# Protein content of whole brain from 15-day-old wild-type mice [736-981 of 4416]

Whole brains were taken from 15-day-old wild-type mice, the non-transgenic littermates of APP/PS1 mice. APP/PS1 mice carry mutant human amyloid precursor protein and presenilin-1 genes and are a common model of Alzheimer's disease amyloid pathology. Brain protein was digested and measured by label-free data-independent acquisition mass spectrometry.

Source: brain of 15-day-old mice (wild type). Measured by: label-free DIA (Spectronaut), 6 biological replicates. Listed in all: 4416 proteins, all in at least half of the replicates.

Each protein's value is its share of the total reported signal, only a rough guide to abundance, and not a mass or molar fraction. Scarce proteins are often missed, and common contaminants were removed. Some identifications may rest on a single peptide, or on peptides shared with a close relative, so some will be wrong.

| gene name | protein | share (%) |
| --- | --- | --- |
| Gripap1 | GRIP1-associated protein 1 | 0.022 |
| Eif4a3 | Eukaryotic initiation factor 4A-III | 0.022 |
| Snx12 | Sorting nexin-12 | 0.022 |
| Rpl13a | Large ribosomal subunit protein uL13 | 0.021 |
| Ivd | Isovaleryl-CoA dehydrogenase, mitochondrial | 0.021 |
| Slc6a17 | Sodium-dependent neutral amino acid transporter SLC6A17 | 0.021 |
| Eftud2 | 116 kDa U5 small nuclear ribonucleoprotein component | 0.021 |
| Echs1 | Enoyl-CoA hydratase, mitochondrial | 0.021 |
| Psmd6 | 26S proteasome non-ATPase regulatory subunit 6 | 0.021 |
| Etfa | Electron transfer flavoprotein subunit alpha, mitochondrial | 0.021 |
| Ruvbl2 | RuvB-like 2 | 0.021 |
| Rpl15 | Large ribosomal subunit protein eL15 | 0.021 |
| Arfgef3 | Brefeldin A-inhibited guanine nucleotide-exchange protein 3 | 0.021 |
| Itpa | Inosine triphosphate pyrophosphatase | 0.021 |
| Vgf | Neurosecretory protein VGF | 0.021 |
| Hkdc1 | Hexokinase HKDC1 | 0.021 |
| Epm2aip1 | EPM2A-interacting protein 1 | 0.021 |
| Ndufs8 | NADH dehydrogenase [ubiquinone] iron-sulfur protein 8, mitochondrial | 0.021 |
| Eif3c | Eukaryotic translation initiation factor 3 subunit C | 0.021 |
| Sfxn1 | Sideroflexin-1 | 0.021 |
| Arhgap1 | Rho GTPase-activating protein 1 | 0.021 |
| Pcsk1n | ProSAAS | 0.021 |
| Plxna4 | Plexin-A4 | 0.021 |
| Cox7a2 | Cytochrome c oxidase subunit 7A2, mitochondrial | 0.021 |
| Ckap5 | Cytoskeleton-associated protein 5 | 0.021 |
| Ak3 | GTP:AMP phosphotransferase AK3, mitochondrial | 0.021 |
| Epn1 | Epsin-1 | 0.021 |
| Prkce | Protein kinase C epsilon type | 0.021 |
| Hpcal4 | Hippocalcin-like protein 4 | 0.02 |
| Arl3 | ADP-ribosylation factor-like protein 3 | 0.02 |
| Pi4ka | Phosphatidylinositol 4-kinase alpha | 0.02 |
| Igsf8 | Immunoglobulin superfamily member 8 | 0.02 |
| Hnrnph2 | Heterogeneous nuclear ribonucleoprotein H2 | 0.02 |
| Tomm70 | Mitochondrial import receptor subunit TOM70 | 0.02 |
| Omg | Oligodendrocyte-myelin glycoprotein | 0.02 |
| Tbcb | Tubulin-folding cofactor B | 0.02 |
| Wdr37 | WD repeat-containing protein 37 | 0.02 |
| Clip1 | CAP-Gly domain-containing linker protein 1 | 0.02 |
| Mtcl3 | Microtubule cross-linking factor 3 | 0.02 |
| Kif1a | Kinesin-like protein KIF1A | 0.02 |
| Cdh2 | Cadherin-2 | 0.02 |
| Rplp1 | Large ribosomal subunit protein P1 | 0.02 |
| Acp1 | Low molecular weight phosphotyrosine protein phosphatase | 0.02 |
| Ezr | Ezrin | 0.02 |
| Irgq | Immunity-related GTPase family Q protein | 0.02 |
| Plaa | Phospholipase A-2-activating protein | 0.02 |
| Hnrnpab | Heterogeneous nuclear ribonucleoprotein A/B | 0.02 |
| Gmps | GMP synthase [glutamine-hydrolyzing] | 0.02 |
| Scamp1 | Secretory carrier-associated membrane protein 1 | 0.02 |
| Mpst | 3-mercaptopyruvate sulfurtransferase | 0.02 |
| Lin7c | Protein lin-7 homolog C | 0.02 |
| Hnrnpdl | Heterogeneous nuclear ribonucleoprotein D-like | 0.02 |
| Psmd9 | 26S proteasome non-ATPase regulatory subunit 9 | 0.02 |
| Hapln1 | Hyaluronan and proteoglycan link protein 1 | 0.02 |
| Macroh2a2 | Core histone macro-H2A.2 | 0.02 |
| Tln1 | Talin-1 | 0.02 |
| Acad9 | Complex I assembly factor ACAD9, mitochondrial | 0.02 |
| Adprh | ADP-ribosylhydrolase ARH1 | 0.02 |
| Snrpd2 | Small nuclear ribonucleoprotein Sm D2 | 0.02 |
| Set | Protein SET | 0.02 |
| Cacybp | Calcyclin-binding protein | 0.019 |
| Srgap2 | SLIT-ROBO Rho GTPase-activating protein 2 | 0.019 |
| Pdcd5 | Programmed cell death protein 5 | 0.019 |
| Gpr158 | Metabotropic glycine receptor | 0.019 |
| Gpd1 | Glycerol-3-phosphate dehydrogenase [NAD(+)], cytoplasmic | 0.019 |
| Gad2 | Glutamate decarboxylase 2 | 0.019 |
| Numbl | Numb-like protein | 0.019 |
| Rpl10a | Large ribosomal subunit protein uL1 | 0.019 |
| Dnm2 | Dynamin-2 | 0.019 |
| Wdr13 | WD repeat-containing protein 13 | 0.019 |
| Ptpa | Serine/threonine-protein phosphatase 2A activator | 0.019 |
| Actr1a | Alpha-centractin | 0.019 |
| Kiaa0513 | Uncharacterized protein KIAA0513 | 0.019 |
| Vps26b | Vacuolar protein sorting-associated protein 26B | 0.019 |
| Ap3d1 | AP-3 complex subunit delta-1 | 0.019 |
| Grm3 | Metabotropic glutamate receptor 3 | 0.019 |
| Gna11 | Guanine nucleotide-binding protein subunit alpha-11 | 0.019 |
| Rock2 | Rho-associated protein kinase 2 | 0.019 |
| Smap1 | Stromal membrane-associated protein 1 | 0.019 |
| Kctd16 | BTB/POZ domain-containing protein KCTD16 | 0.019 |
| Nptxr | Neuronal pentraxin receptor | 0.019 |
| Gpx4 | Phospholipid hydroperoxide glutathione peroxidase GPX4 | 0.019 |
| Ppfia2 | Liprin-alpha-2 | 0.019 |
| Rpl7a | Large ribosomal subunit protein eL8 | 0.019 |
| Safb | Scaffold attachment factor B1 | 0.019 |
| Sh3bgrl | Adapter Sh3bgrl | 0.019 |
| Pdhx | Pyruvate dehydrogenase protein X component, mitochondrial | 0.018 |
| Glrx3 | Glutaredoxin-3 | 0.018 |
| Erp29 | Endoplasmic reticulum resident protein 29 | 0.018 |
| Grk2 | Beta-adrenergic receptor kinase 1 | 0.018 |
| Rps23 | Small ribosomal subunit protein uS12 | 0.018 |
| Ppm1a | Protein phosphatase 1A | 0.018 |
| Gng12 | Guanine nucleotide-binding protein G(I)/G(S)/G(O) subunit gamma-12 | 0.018 |
| Acadvl | Very long-chain specific acyl-CoA dehydrogenase, mitochondrial | 0.018 |
| Coro2b | Coronin-2B | 0.018 |
| Gak | Cyclin-G-associated kinase | 0.018 |
| Ap1m1 | AP-1 complex subunit mu-1 | 0.018 |
| Ndufa6 | NADH dehydrogenase [ubiquinone] 1 alpha subcomplex subunit 6 | 0.018 |
| Eif3f | Eukaryotic translation initiation factor 3 subunit F | 0.018 |
| Akap7 | A-kinase anchor protein 7 isoform alpha | 0.018 |
| Nucb1 | Nucleobindin-1 | 0.018 |
| Elob | Elongin-B | 0.018 |
| Dctn4 | Dynactin subunit 4 | 0.018 |
| Glo1 | Lactoylglutathione lyase | 0.018 |
| Lgi1 | Leucine-rich glioma-inactivated protein 1 | 0.018 |
| Nipsnap1 | Protein NipSnap homolog 1 | 0.018 |
| Nap1l4 | Nucleosome assembly protein 1-like 4 | 0.018 |
| Rpl26 | Large ribosomal subunit protein uL24 | 0.018 |
| Gmfb | Glia maturation factor beta | 0.018 |
| Anxa5 | Annexin A5 | 0.018 |
| Farsa | Phenylalanine--tRNA ligase alpha subunit | 0.018 |
| Copb2 | Coatomer subunit beta' | 0.018 |
| Ddx39b | Spliceosome RNA helicase Ddx39b | 0.018 |
| Cd81 | CD81 antigen | 0.018 |
| Kif21a | Kinesin-like protein KIF21A | 0.018 |
| Psmb7 | Proteasome subunit beta type-7 | 0.018 |
| Hnrnpa0 | Heterogeneous nuclear ribonucleoprotein A0 | 0.018 |
| Lxn | Latexin | 0.018 |
| Acaa2 | 3-ketoacyl-CoA thiolase, mitochondrial | 0.018 |
| Tppp3 | Tubulin polymerization-promoting protein family member 3 | 0.018 |
| Agap2 | Arf-GAP with GTPase, ANK repeat and PH domain-containing protein 2 | 0.017 |
| Map2k4 | Dual specificity mitogen-activated protein kinase kinase 4 | 0.017 |
| Chchd3 | MICOS complex subunit Mic19 | 0.017 |
| Fkbp3 | Peptidyl-prolyl cis-trans isomerase FKBP3 | 0.017 |
| Kiaa1671 | Uncharacterized protein KIAA1671 | 0.017 |
| Tmx2 | Thioredoxin-related transmembrane protein 2 | 0.017 |
| Rhoa | Transforming protein RhoA | 0.017 |
| Actn2 | Alpha-actinin-2 | 0.017 |
| Cep170b | Centrosomal protein of 170 kDa protein B | 0.017 |
| Eif3l | Eukaryotic translation initiation factor 3 subunit L | 0.017 |
| Ube2k | Ubiquitin-conjugating enzyme E2 K | 0.017 |
| Tars1 | Threonine--tRNA ligase 1, cytoplasmic | 0.017 |
| Cadm4 | Cell adhesion molecule 4 | 0.017 |
| Gucy1b1 | Guanylate cyclase soluble subunit beta-1 | 0.017 |
| Snrpd3 | Small nuclear ribonucleoprotein Sm D3 | 0.017 |
| Dhx15 | ATP-dependent RNA helicase DHX15 | 0.017 |
| Dynll2 | Dynein light chain 2, cytoplasmic | 0.017 |
| Csnk2b | Casein kinase II subunit beta | 0.017 |
| Timm13 | Mitochondrial import inner membrane translocase subunit Tim13 | 0.017 |
| Gnai2 | Guanine nucleotide-binding protein G(i) subunit alpha-2 | 0.017 |
| Slco1b2 | Solute carrier organic anion transporter family member 1B2 | 0.017 |
| Ngef | Ephexin-1 | 0.017 |
| Hagh | Hydroxyacylglutathione hydrolase, mitochondrial | 0.017 |
| Nln | Neurolysin, mitochondrial | 0.017 |
| Ndufa9 | NADH dehydrogenase [ubiquinone] 1 alpha subcomplex subunit 9, mitochondrial | 0.017 |
| Ptbp2 | Polypyrimidine tract-binding protein 2 | 0.017 |
| Lingo1 | Leucine-rich repeat and immunoglobulin-like domain-containing nogo receptor-interacting protein 1 | 0.017 |
| Prmt5 | Protein arginine N-methyltransferase 5 | 0.017 |
| Scn2a | Sodium channel protein type 2 subunit alpha | 0.017 |
| Cat | Catalase | 0.017 |
| Gart | Trifunctional purine biosynthetic protein adenosine-3 | 0.017 |
| Iqsec2 | IQ motif and SEC7 domain-containing protein 2 | 0.017 |
| H2ac4/H2ac6/H2ac7/… | Histone H2A type 1-B | 0.017 |
| Rpl32 | Large ribosomal subunit protein eL32 | 0.017 |
| Homer1 | Homer protein homolog 1 | 0.017 |
| Psmd12 | 26S proteasome non-ATPase regulatory subunit 12 | 0.017 |
| Aimp1 | Aminoacyl tRNA synthase complex-interacting multifunctional protein 1 | 0.017 |
| Rala | Ras-related protein Ral-A | 0.017 |
| Rab6b | Ras-related protein Rab-6B | 0.017 |
| Pdia4 | Protein disulfide-isomerase A4 | 0.017 |
| Anp32a | Acidic leucine-rich nuclear phosphoprotein 32 family member A | 0.016 |
| Ndufs6 | NADH dehydrogenase [ubiquinone] iron-sulfur protein 6, mitochondrial | 0.016 |
| Mal2 | Protein MAL2 | 0.016 |
| Copb1 | Coatomer subunit beta | 0.016 |
| Coro7 | Coronin-7 | 0.016 |
| Kars1 | Lysine--tRNA ligase | 0.016 |
| Map1s | Microtubule-associated protein 1S | 0.016 |
| Myl12b | Myosin regulatory light chain 12B | 0.016 |
| Klc2 | Kinesin light chain 2 | 0.016 |
| Dnm1 | Dynamin-1 | 0.016 |
| Rgs7 | Regulator of G-protein signaling 7 | 0.016 |
| Mat2a | S-adenosylmethionine synthase isoform type-2 | 0.016 |
| Eif3i | Eukaryotic translation initiation factor 3 subunit I | 0.016 |
| Snx27 | Sorting nexin-27 | 0.016 |
| Cplx1 | Complexin-1 | 0.016 |
| Lonp1 | Lon protease homolog, mitochondrial | 0.016 |
| Scg2 | Secretogranin-2 | 0.016 |
| Ruvbl1 | RuvB-like 1 | 0.016 |
| Psmb3 | Proteasome subunit beta type-3 | 0.016 |
| Hsd17b10 | 3-hydroxyacyl-CoA dehydrogenase type-2 | 0.016 |
| Psmd5 | 26S proteasome non-ATPase regulatory subunit 5 | 0.016 |
| Impact | Protein IMPACT | 0.016 |
| Atl1 | Atlastin-1 | 0.016 |
| Rpl36 | Large ribosomal subunit protein eL36 | 0.016 |
| Klc1 | Kinesin light chain 1 | 0.016 |
| Acyp1 | Acylphosphatase-1 | 0.016 |
| Ola1 | Obg-like ATPase 1 | 0.016 |
| Rap1gap2 | Rap1 GTPase-activating protein 2 | 0.016 |
| Prkcsh | Glucosidase 2 subunit beta | 0.016 |
| Hip1r | Huntingtin-interacting protein 1-related protein | 0.016 |
| Lypla2 | Acyl-protein thioesterase 2 | 0.016 |
| Stx12 | Syntaxin-12 | 0.016 |
| Stx7 | Syntaxin-7 | 0.016 |
| Mog | Myelin-oligodendrocyte glycoprotein | 0.016 |
| Ide | Insulin-degrading enzyme | 0.016 |
| Ykt6 | Synaptobrevin homolog YKT6 | 0.016 |
| Nsfl1c | NSFL1 cofactor p47 | 0.016 |
| Glrx | Glutaredoxin-1 | 0.016 |
| Ilf2 | Interleukin enhancer-binding factor 2 | 0.016 |
| Phpt1 | 14 kDa phosphohistidine phosphatase | 0.015 |
| Fxyd6 | FXYD domain-containing ion transport regulator 6 | 0.015 |
| Ndufa5 | NADH dehydrogenase [ubiquinone] 1 alpha subcomplex subunit 5 | 0.015 |
| Cdc42bpb | Serine/threonine-protein kinase MRCK beta | 0.015 |
| Arfgap1 | ADP-ribosylation factor GTPase-activating protein 1 | 0.015 |
| Pygm | Glycogen phosphorylase, muscle form | 0.015 |
| Dhrs1 | Dehydrogenase/reductase SDR family member 1 | 0.015 |
| Bzw1 | eIF5-mimic protein 2 | 0.015 |
| Uqcrq | Cytochrome b-c1 complex subunit 8 | 0.015 |
| Kbtbd11 | Kelch repeat and BTB domain-containing protein 11 | 0.015 |
| Trappc3 | Trafficking protein particle complex subunit 3 | 0.015 |
| Snrnp200 | U5 small nuclear ribonucleoprotein 200 kDa helicase | 0.015 |
| Ppp2r5e | Serine/threonine-protein phosphatase 2A 56 kDa regulatory subunit epsilon isoform | 0.015 |
| Dusp3 | Dual specificity protein phosphatase 3 | 0.015 |
| Ganab | Neutral alpha-glucosidase AB | 0.015 |
| Slc2a3 | Solute carrier family 2, facilitated glucose transporter member 3 | 0.015 |
| Pafah1b3 | Platelet-activating factor acetylhydrolase IB subunit alpha1 | 0.015 |
| Srr | Serine racemase | 0.015 |
| Dazap1 | DAZ-associated protein 1 | 0.015 |
| Cdc37 | Hsp90 co-chaperone Cdc37 | 0.015 |
| Rpl18 | Large ribosomal subunit protein eL18 | 0.015 |
| Prnp | Major prion protein | 0.015 |
| Sarnp | SAP domain-containing ribonucleoprotein | 0.015 |
| Vapb | Vesicle-associated membrane protein-associated protein B | 0.015 |
| Pdap1 | 28 kDa heat- and acid-stable phosphoprotein | 0.015 |
| Ywhab | 14-3-3 protein beta/alpha | 0.015 |
| Srgap3 | SLIT-ROBO Rho GTPase-activating protein 3 | 0.015 |
| Cops2 | COP9 signalosome complex subunit 2 | 0.015 |
| Bag6 | Large proline-rich protein BAG6 | 0.015 |
| Tars3 | Threonine--tRNA ligase 2, cytoplasmic | 0.015 |
| Adrm1 | Proteasomal ubiquitin receptor ADRM1 | 0.014 |
| Prune1 | Exopolyphosphatase PRUNE1 | 0.014 |
| Rbm3 | RNA-binding protein 3 | 0.014 |
| Timm10 | Mitochondrial import inner membrane translocase subunit Tim10 | 0.014 |
| Dcx | Neuronal migration protein doublecortin | 0.014 |
| Dpp10 | Inactive dipeptidyl peptidase 10 | 0.014 |
| Lgals1 | Galectin-1 | 0.014 |
| Naxe | NAD(P)H-hydrate epimerase | 0.014 |
| RTRAF | RNA transcription, translation and transport factor protein | 0.014 |
| Rnpep | Aminopeptidase B | 0.014 |
| Mtor | Serine/threonine-protein kinase mTOR | 0.014 |
| Mthfd1l | Monofunctional C1-tetrahydrofolate synthase, mitochondrial | 0.014 |
| Fbxl16 | F-box/LRR-repeat protein 16 | 0.014 |
| Pip4k2b | Phosphatidylinositol 5-phosphate 4-kinase type-2 beta | 0.014 |
| Gnb4 | Guanine nucleotide-binding protein subunit beta-4 | 0.014 |
| Fxyd7 | FXYD domain-containing ion transport regulator 7 | 0.014 |
| Rps24 | Small ribosomal subunit protein eS24 | 0.014 |